Beta-glucosidase (RHTO_05582) in Rhodotorula toruloides

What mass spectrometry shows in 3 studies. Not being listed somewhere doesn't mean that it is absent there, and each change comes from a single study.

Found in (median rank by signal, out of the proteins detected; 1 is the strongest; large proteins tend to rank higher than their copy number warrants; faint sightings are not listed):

  cultured cells [#1100 of 3000 (2 studies, 680 to 1500)]

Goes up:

  Rhodotorula toruloides CBS 14 cells grown in batch bioreactor cultures under nitrogen limitation | xylose vs glucose as sole carbon source | 400× (n=3)
  Rhodotorula toruloides CCT 7815 cells grown in batch bioreactors in chemically defined mineral medium | xylose vs glucose as carbon source, exponential phase | 57× (n=2)

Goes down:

  Rhodotorula toruloides cells grown on xylose in batch bioreactors | adapted strain with 20 mmol/L H2O2 (171 h) vs parental strain without H2O2 (168 h), both in late stationary phase | 1.7× (n=3)